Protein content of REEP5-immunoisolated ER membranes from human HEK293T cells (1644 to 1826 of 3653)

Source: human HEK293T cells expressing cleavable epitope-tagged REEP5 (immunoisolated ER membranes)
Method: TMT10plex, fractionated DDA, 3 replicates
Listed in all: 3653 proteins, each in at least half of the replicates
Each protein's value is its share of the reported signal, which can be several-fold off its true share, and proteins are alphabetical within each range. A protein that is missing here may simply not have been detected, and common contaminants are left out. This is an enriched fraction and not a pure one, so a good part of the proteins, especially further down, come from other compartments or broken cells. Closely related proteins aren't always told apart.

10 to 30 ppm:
ATP-dependent translocase ABCB1 (ABCB1); annotated in: cell membrane and apical cell membrane
ATP-binding cassette sub-family C member 10 (ABCC10); annotated in: cell membrane and basolateral cell membrane
Low molecular weight phosphotyrosine protein phosphatase (ACP1); annotated in: cytoplasm
Actin-related protein 2 (ACTR2); annotated in: cytoplasm and cytoskeleton
Activin receptor type-1B (ACVR1B); annotated in: cell membrane
1-acyl-sn-glycerol-3-phosphate acyltransferase epsilon (AGPAT5); annotated in: endoplasmic reticulum and nucleus
Agrin (AGRN); annotated in: secreted and extracellular space
Activating molecule in BECN1-regulated autophagy protein 1 (AMBRA1); annotated in: endoplasmic reticulum and cytoplasm
Anaphase-promoting complex subunit 2 (ANAPC2)
Anthrax toxin receptor 1 (ANTXR1); annotated in: cell membrane and cell projection
Adenomatous polyposis coli protein (APC); annotated in: cell junction and adherens junction
Apoptosis-resistant E3 ubiquitin protein ligase 1 (AREL1)
ADP-ribosylation factor-like protein 1 (ARL1); annotated in: Golgi and membrane
ADP-ribosylation factor-like protein 8A (ARL8A); annotated in: late endosome membrane and lysosome
Sodium/potassium-transporting ATPase subunit beta-1 (ATP1B1); annotated in: cell membrane and apical cell membrane
Probable phospholipid-transporting ATPase IIA (ATP9A); annotated in: early endosome membrane and recycling endosome membrane
Transcriptional regulator ATRX (ATRX); annotated in: nucleus and chromosome
Bifunctional apoptosis regulator (BFAR); annotated in: endoplasmic reticulum
Ribosome biogenesis protein BMS1 homolog (BMS1); annotated in: nucleus and nucleolus
Calcineurin-binding protein cabin-1 (CABIN1); annotated in: nucleus
Coiled-coil domain-containing protein 136 (CCDC136); annotated in: cytoplasmic vesicle and secretory vesicle
Coiled-coil domain-containing protein 22 (CCDC22); annotated in: endosome and cytoplasm
Centrosomal protein of 128 kDa (CEP128); annotated in: cytoplasm and cytoskeleton
Centrosomal protein of 131 kDa (CEP131); annotated in: cytoplasm and cytoskeleton
Centrosome-associated protein CEP250 (CEP250); annotated in: cytoplasm and perinuclear region
Ceramide transfer protein (CERT1); annotated in: cytoplasm and Golgi
Cingulin (CGN); annotated in: cell junction and tight junction
Chloride channel protein 2 (CLCN2); annotated in: cell membrane and basolateral cell membrane
H(+)/Cl(-) exchange transporter 7 (CLCN7); annotated in: lysosome
UMP-CMP kinase (CMPK1); annotated in: nucleus and cytoplasm
Contactin-1 (CNTN1); annotated in: cell membrane
Conserved oligomeric Golgi complex subunit 1 (COG1); annotated in: Golgi
Conserved oligomeric Golgi complex subunit 6 (COG6); annotated in: Golgi
Collagen alpha-2(IV) chain (COL4A2); annotated in: secreted and extracellular space
COP9 signalosome complex subunit 4 (COPS4); annotated in: cytoplasm and nucleus
Coatomer subunit zeta-1 (COPZ1); annotated in: cytoplasm and Golgi
Atypical kinase COQ8A, mitochondrial (COQ8A); annotated in: mitochondrion
Copine-1 (CPNE1); annotated in: nucleus and cytoplasm
Carbamoyl-phosphate synthase [ammonia], mitochondrial (CPS1); annotated in: mitochondrion and nucleus
Adapter molecule crk (CRK); annotated in: cytoplasm and cell membrane
Cleavage stimulation factor subunit 2 (CSTF2); annotated in: nucleus
CWF19-like protein 2 (CWF19L2)
Small ribosomal subunit protein mS29 (DAP3); annotated in: mitochondrion
2,4-dienoyl-CoA reductase [(3E)-enoyl-CoA-producing], mitochondrial (DECR1); annotated in: mitochondrion
DENN domain-containing protein 4C (DENND4C); annotated in: cytoplasmic vesicle membrane and cell membrane
DnaJ homolog subfamily A member 3, mitochondrial (DNAJA3); annotated in: mitochondrion and cytoplasm
ER degradation-enhancing alpha-mannosidase-like protein 2 (EDEM2); annotated in: endoplasmic reticulum
Polycomb protein EED (EED); annotated in: nucleus and chromosome
ER membrane protein complex subunit 9 (EMC9); annotated in: endoplasmic reticulum
Structure-specific endonuclease subunit EME1 (EME1); annotated in: nucleus and nucleolus
Nucleoside diphosphate phosphatase ENTPD5 (ENTPD5); annotated in: endoplasmic reticulum and secreted
Band 4.1-like protein 5 (EPB41L5); annotated in: cytoplasm and cell junction
Epsin-1 (EPN1); annotated in: cytoplasm and cell membrane
Erbin (ERBIN); annotated in: cell junction and hemidesmosome
Exocyst complex component 5 (EXOC5); annotated in: cytoplasm and midbody
Exosome complex component CSL4 (EXOSC1); annotated in: nucleus and nucleolus
Soluble lamin-associated protein of 75 kDa (FAM169A); annotated in: nucleus
Protein FAM234A (FAM234A); annotated in: membrane
F-box only protein 22 (FBXO22); annotated in: cytoplasm and nucleus
Alpha-(1,6)-fucosyltransferase (FUT8); annotated in: Golgi
PDZ domain-containing protein GIPC1 (GIPC1); annotated in: cytoplasm and membrane
GDP-mannose 4,6 dehydratase (GMDS)
Bifunctional UDP-N-acetylglucosamine 2-epimerase/N-acetylmannosamine kinase (GNE); annotated in: cytoplasm and cytosol
Golgi pH regulator A (GPR89A); annotated in: Golgi
Helicase POLQ-like (HELQ); annotated in: nucleus and chromosome
Beta-hexosaminidase subunit beta (HEXB); annotated in: lysosome and cytoplasmic vesicle
Hepatocyte growth factor-regulated tyrosine kinase substrate (HGS); annotated in: cytoplasm and early endosome membrane
3-hydroxyisobutyryl-CoA hydrolase, mitochondrial (HIBCH); annotated in: mitochondrion
Intraflagellar transport protein 56 (IFT56); annotated in: cell projection and cilium
Interleukin-17 receptor A (IL17RA); annotated in: cell membrane and secreted
IQ calmodulin-binding motif-containing protein 1 (IQCB1); annotated in: cytoplasm and cytoskeleton
IQ motif and SEC7 domain-containing protein 1 (IQSEC1); annotated in: cytoplasm and nucleus
Integrin alpha-6 (ITGA6); annotated in: cell membrane
BTB/POZ domain-containing protein KCTD5 (KCTD5); annotated in: cytoplasm and cytosol
Kinesin-like protein KIF1C (KIF1C); annotated in: cytoplasm and cytoskeleton
Laminin subunit alpha-5 (LAMA5); annotated in: secreted and extracellular space
Glutathione S-transferase LANCL1 (LANCL1); annotated in: cytoplasm and cell membrane
Leukemia inhibitory factor receptor (LIFR); annotated in: cell membrane and secreted
DNA ligase 1 (LIG1); annotated in: nucleus
Lipase maturation factor 2 (LMF2); annotated in: endoplasmic reticulum
Leucine-rich repeats and immunoglobulin-like domains protein 1 (LRIG1); annotated in: cell membrane
Core histone macro-H2A.1 (MACROH2A1); annotated in: nucleus and chromosome
Mannosyl-oligosaccharide 1,2-alpha-mannosidase IB (MAN1A2); annotated in: Golgi
Glycoprotein endo-alpha-1,2-mannosidase-like protein (MANEAL); annotated in: Golgi
Mitogen-activated protein kinase kinase kinase 21 (MAP3K21)
Germinal-center associated nuclear protein (MCM3AP); annotated in: nucleus and nuclear pore complex
NADP-dependent malic enzyme (ME1); annotated in: cytoplasm
Major facilitator superfamily domain-containing protein 8 (MFSD8); annotated in: endosome membrane and lysosome
MOB kinase activator 1B (MOB1B); annotated in: cytoplasm and nucleus
MOB-like protein phocein (MOB4); annotated in: cytoplasm and perinuclear region
DBH-like monooxygenase protein 1 (MOXD1); annotated in: endoplasmic reticulum
Large ribosomal subunit protein bL28m (MRPL28); annotated in: mitochondrion
Large ribosomal subunit protein mL41 (MRPL41); annotated in: mitochondrion
N-alpha-acetyltransferase 25, NatB auxiliary subunit (NAA25); annotated in: cytoplasm
Natural cytotoxicity triggering receptor 3 ligand 1 (NCR3LG1); annotated in: cell membrane
Protein NDRG2 (NDRG2); annotated in: cytoplasm and perinuclear region
NADH dehydrogenase [ubiquinone] 1 alpha subcomplex assembly factor 2 (NDUFAF2); annotated in: mitochondrion
Negative elongation factor B (NELFB); annotated in: nucleus
Protein NipSnap homolog 1 (NIPSNAP1); annotated in: mitochondrion
Nucleoside diphosphate kinase 3 (NME3); annotated in: mitochondrion and cytoplasm
Nuclear protein localization protein 4 homolog (NPLOC4); annotated in: cytoplasm and cytosol
Non-structural maintenance of chromosomes element 3 homolog (NSMCE3); annotated in: cytoplasm and nucleus
Cytosolic 5'-nucleotidase 3A (NT5C3A); annotated in: cytoplasm and endoplasmic reticulum
Nuclear pore complex protein Nup153 (NUP153); annotated in: nucleus and nuclear pore complex
Nucleoporin Nup37 (NUP37); annotated in: chromosome and centromere
Nucleoporin p58/p45 (NUP58); annotated in: nucleus and nuclear pore complex
Obscurin-like protein 1 (OBSL1); annotated in: cytoplasm and cytoskeleton
OCIA domain-containing protein 1 (OCIAD1); annotated in: endosome
Centriole and centriolar satellite protein OFD1 (OFD1); annotated in: cytoplasm and cytoskeleton
Oxysterol-binding protein-related protein 11 (OSBPL11); annotated in: late endosome membrane and Golgi
Ubiquitin thioesterase OTUB2 (OTUB2)
OTU domain-containing protein 4 (OTUD4); annotated in: cytoplasm and nucleus
Protein kinase C and casein kinase substrate in neurons protein 3 (PACSIN3); annotated in: cytoplasm and cell membrane
PAN2-PAN3 deadenylation complex catalytic subunit PAN2 (PAN2); annotated in: cytoplasm and p-body
Pyruvate dehydrogenase phosphatase regulatory subunit, mitochondrial (PDPR); annotated in: mitochondrion
Protein pelota homolog (PELO); annotated in: cytoplasm
Peroxisome biogenesis factor 10 (PEX10); annotated in: peroxisome
Peroxisomal targeting signal 1 receptor (PEX5); annotated in: cytoplasm and cytosol
Peroxisomal ATPase PEX6 (PEX6); annotated in: cytoplasm and cytosol
Probable phosphoglycerate mutase 4 (PGAM4)
Phosphorylase b kinase regulatory subunit alpha, skeletal muscle isoform (PHKA1); annotated in: cell membrane
Phosphatidylinositol-binding clathrin assembly protein (PICALM); annotated in: cell membrane and membrane
Pleckstrin homology domain-containing family A member 5 (PLEKHA5); annotated in: cytoplasm
Protein regulator of cytokinesis 1 (PRC1); annotated in: nucleus and cytoplasm
Protein PRRC1 (PRRC1); annotated in: Golgi and cytoplasm
Receptor-type tyrosine-protein phosphatase gamma (PTPRG); annotated in: membrane
Pyrroline-5-carboxylate reductase 1, mitochondrial (PYCR1); annotated in: mitochondrion
Rab GTPase-binding effector protein 2 (RABEP2); annotated in: cytoplasm and early endosome
RPA-related protein RADX (RADX); annotated in: chromosome
RAF proto-oncogene serine/threonine-protein kinase (RAF1); annotated in: cytoplasm and cell membrane
Ras association domain-containing protein 1 (RASSF1); annotated in: cytoplasm and cytoskeleton
RB1-inducible coiled-coil protein 1 (RB1CC1); annotated in: nucleus and cytoplasm
RCC1-like G exchanging factor-like protein (RCC1L); annotated in: mitochondrion
RalBP1-associated Eps domain-containing protein 1 (REPS1); annotated in: membrane and clathrin-coated pit
Replication factor C subunit 5 (RFC5); annotated in: nucleus
Riboflavin kinase (RFK); annotated in: cytoplasm
E3 ubiquitin-protein ligase RNF170 (RNF170); annotated in: endoplasmic reticulum
Protein XRP2 (RP2); annotated in: cell membrane and cell projection
Putative RNA polymerase II subunit B1 CTD phosphatase RPAP2 (RPAP2); annotated in: cytoplasm and nucleus
Regulation of nuclear pre-mRNA domain-containing protein 2 (RPRD2)
Ribitol-5-phosphate xylosyltransferase 1 (RXYLT1); annotated in: Golgi
Sacsin (SACS); annotated in: cytoplasm
Retinoid-inducible serine carboxypeptidase (SCPEP1); annotated in: secreted
Syndecan-2 (SDC2); annotated in: membrane
Syntenin-1 (SDCBP); annotated in: cell junction and focal adhesion
Nucleoporin SEH1 (SEH1L); annotated in: chromosome and centromere
Semaphorin-6A (SEMA6A); annotated in: cell membrane
Solute carrier family 35 member E1 (SLC35E1); annotated in: membrane
Probable RNA polymerase II nuclear localization protein SLC7A6OS (SLC7A6OS); annotated in: cytoplasm and nucleus
VPS10 domain-containing receptor SorCS1 (SORCS1); annotated in: membrane
Stomatin (STOM); annotated in: cell membrane and cytoplasm
Syntaxin-12 (STX12); annotated in: endosome membrane and Golgi
Syntaxin-3 (STX3); annotated in: apical cell membrane and nucleus
Syntaxin-7 (STX7); annotated in: early endosome membrane
Syntaxin-binding protein 4 (STXBP4); annotated in: cytoplasm
Synapse-associated protein 1 (SYAP1); annotated in: cytoplasm and perinuclear region
Translational activator of cytochrome c oxidase 1 (TACO1); annotated in: mitochondrion
THO complex subunit 6 (THOC6); annotated in: nucleus
Protein timeless homolog (TIMELESS); annotated in: nucleus and chromosome
Transmembrane protein 120A (TMEM120A); annotated in: cell membrane and nucleus
Transmembrane protein 185B (TMEM185B); annotated in: membrane
Transmembrane protein 237 (TMEM237); annotated in: membrane and cell projection
Mitochondrial import receptor subunit TOM22 homolog (TOMM22); annotated in: mitochondrion
EKC/KEOPS complex subunit TP53RK (TP53RK); annotated in: cytoplasm and nucleus
Two pore channel protein 1 (TPCN1); annotated in: lysosome and endosome membrane
E3 ubiquitin-protein ligase TRAF7 (TRAF7); annotated in: cytoplasmic vesicle and cytoplasm
tRNA (guanine(37)-N(1))-methyltransferase (TRMT5); annotated in: mitochondrion and nucleus
Terminal uridylyltransferase 4 (TUT4); annotated in: nucleus and cytoplasm
Thioredoxin domain-containing protein 15 (TXNDC15); annotated in: cell projection and cilium membrane
Splicing factor U2AF 26 kDa subunit (U2AF1L4); annotated in: nucleus and cytoplasm
UDP-N-acetylhexosamine pyrophosphorylase-like protein 1 (UAP1L1)
NEDD8-activating enzyme E1 catalytic subunit (UBA3)
UL16-binding protein 2 (ULBP2); annotated in: cell membrane and endoplasmic reticulum
Cytochrome b-c1 complex subunit 7 (UQCRB); annotated in: mitochondrion
Cytochrome b-c1 complex subunit 8 (UQCRQ); annotated in: mitochondrion
Ubiquitin carboxyl-terminal hydrolase 11 (USP11); annotated in: nucleus and cytoplasm
Vacuolar protein sorting-associated protein 53 homolog (VPS53); annotated in: Golgi and endosome membrane
WD repeat-containing protein 62 (WDR62); annotated in: nucleus and cytoplasm
Solute carrier family 53 member 1 (XPR1); annotated in: cell membrane
Protein YIPF3 (YIPF3); annotated in: cell membrane and cytoplasm
Zinc finger protein 106 (ZNF106); annotated in: nucleus and nucleolus
Zinc finger protein 512B (ZNF512B); annotated in: nucleus
Zyxin (ZYX); annotated in: cytoplasm and cytoskeleton